GTF2F1 – Transcription initiation factor IIF subunit alpha, Sus scrofa

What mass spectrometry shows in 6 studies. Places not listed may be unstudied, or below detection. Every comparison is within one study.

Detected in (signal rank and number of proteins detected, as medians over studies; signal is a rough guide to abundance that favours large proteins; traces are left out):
  granulosa cells | rank 1800 of 4300 (1 study)
  anterior pituitary cells | rank 2300 of 6400 (1 study)
  endometrium | rank 2200 of 5100 (1 study)
  right ventricle | rank 3300 of 5000 (1 study)
  left ventricle | rank 3400 of 5000 (1 study)
  pancreas | rank 4100 of 6900 (1 study)
  pancreatic ductal organoids | rank 4700 of 8300 (1 study)